Title: GLYMA_14G064500 (Cucumisin), Glycine max

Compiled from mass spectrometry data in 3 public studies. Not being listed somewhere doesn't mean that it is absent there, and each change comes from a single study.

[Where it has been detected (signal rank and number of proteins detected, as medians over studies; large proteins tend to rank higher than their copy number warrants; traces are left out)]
- leaf | no. 280 of 1800 (3 studies, 240 to 1300)
- leaf (Glycine max with Tetranychus urticae) | no. 420 of 840 (1 study)

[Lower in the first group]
- low phosphate vs high phosphate, in first trifoliate leaves of soybean (Williams 82) seedlings grown hydroponically: 1.6× (n=3)